# Proximity partners of casein kinase 1γ2 in human HEK293T cells (miniTurbo biotinylation)

CSNK1G2 encodes casein kinase 1γ2, a membrane-tethered member of the CK1γ subfamily, which has been implicated in WNT/β-catenin signalling. The kinase was fused to miniTurbo, a fast biotin ligase that tags proteins within a few nanometres, and stably expressed in HEK293T cells. Labelled proteins from a 30-minute biotin pulse were isolated with streptavidin and compared with those from cells expressing miniTurbo alone after 60 minutes of biotin.

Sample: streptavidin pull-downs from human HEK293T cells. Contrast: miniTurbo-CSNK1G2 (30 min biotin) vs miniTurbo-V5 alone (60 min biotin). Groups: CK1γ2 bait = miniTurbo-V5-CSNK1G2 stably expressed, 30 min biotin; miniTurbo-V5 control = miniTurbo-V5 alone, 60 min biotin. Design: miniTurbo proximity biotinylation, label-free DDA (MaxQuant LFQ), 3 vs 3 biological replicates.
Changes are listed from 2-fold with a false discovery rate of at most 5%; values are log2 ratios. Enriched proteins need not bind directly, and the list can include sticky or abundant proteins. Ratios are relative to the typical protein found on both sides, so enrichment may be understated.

Of 627 proteins tested, 89 were enriched.

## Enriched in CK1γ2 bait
DSG2: +10.3, 3/3 agree; AHNAK: +8.7, 3/3 agree; TJP1: +8.6, 3/3 agree; EPB41L2: +8.0, 3/3 agree; KIDINS220: +6.9, 3/3 agree; EPB41: +6.3, 3/3 agree; JUP: +6.3, 3/3 agree; SPTAN1: +6.3, 3/3 agree; SPTBN1: +5.7, 3/3 agree; SPTBN2: +5.7, 3/3 agree; SCRIB: +5.2, 3/3 agree; MYO6: +5.1, 3/3 agree; IRS4: +5.0, 3/3 agree; ADD1: +4.7, 3/3 agree; WDR6: +4.6, 3/3 agree; MPRIP: +3.7, 3/3 agree; EPS15L1: +3.7, 3/3 agree; PPFIA1: +3.6, 3/3 agree; DOCK7: +3.5, 3/3 agree; ZC3HAV1: +2.5, 3/3 agree; AMOT: +2.5, 3/3 agree; DBN1: +2.4, 3/3 agree; PLEC: +2.0, 3/3 agree; CTNND1: +2.0, 3/3 agree; SRRM2: +2.0, 3/3 agree; MYO1C: +1.9, 3/3 agree; SEPTIN7: +1.8, 3/3 agree; RALY: +1.8, 3/3 agree; LRCH2: +1.8, 3/3 agree; PGAM5: +1.8, 3/3 agree.
RPL13: +1.7, 3/3 agree; MRE11: +1.6, 3/3 agree; RBM14: +1.6, 3/3 agree; PKP2: +1.6, 3/3 agree; PCCA: +1.3, 3/3 agree.

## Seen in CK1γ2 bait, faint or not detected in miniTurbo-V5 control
CSNK1G2: 3/3 replicates; SYTL4: 3/3 replicates; CXADR: 3/3 replicates; CTNNB1: 3/3 replicates; CTNNA1: 3/3 replicates; SLC4A7: 3/3 replicates; ADD3: 3/3 replicates; OCLN: 3/3 replicates; DLG1: 3/3 replicates; NOS1AP: 3/3 replicates.
MINK1: 3/3 replicates; NECTIN2: 3/3 replicates; ZDHHC5: 3/3 replicates; ZFYVE16: 3/3 replicates; RPL35A: 3/3 replicates; PIK3R2: 3/3 replicates; ROBO1: 3/3 replicates; PIK3R1: 3/3 replicates; CDC42BPA: 3/3 replicates; CTDSP2: 3/3 replicates.
RASAL2: 3/3 replicates; SLITRK5: 3/3 replicates; ZDHHC8: 3/3 replicates; RAB11FIP1: 3/3 replicates; SLC12A2: 3/3 replicates; SH3BP4: 3/3 replicates; DST: 3/3 replicates; PLEKHA5: 3/3 replicates; LSR: 3/3 replicates; AHNAK2: 3/3 replicates.
ESYT1: 3/3 replicates; PEAK1: 3/3 replicates; RAB11FIP5: 3/3 replicates; AGFG1: 3/3 replicates; SEMA4C: 3/3 replicates; REPS1: 3/3 replicates; AKAP12: 3/3 replicates; PICALM: 3/3 replicates; CELSR2: 3/3 replicates; CDH2: 3/3 replicates.
TP53: 3/3 replicates; ANKRD26: 3/3 replicates; DENND6A: 3/3 replicates; ARHGAP39: 3/3 replicates; TRIOBP: 3/3 replicates; SNTB2: 3/3 replicates; TJP2: 3/3 replicates; KIRREL1: 3/3 replicates; APC: 3/3 replicates; PARD3: 3/3 replicates.
KIAA1549: 3/3 replicates; DLG5: 3/3 replicates; LRP2: 3/3 replicates; IGF2R: 3/3 replicates.

Adhesion and polarity proteins dominate the enriched set: desmoglein-2, ZO-1, occludin, N-cadherin, nectin-2, the catenins, scribble and DLG1, along with spectrin–adducin–protein 4.1 membrane skeleton components. Together they place the kinase at the inner face of the plasma membrane near junctions. These are proximity neighbours of an overexpressed fusion, not necessarily direct binders.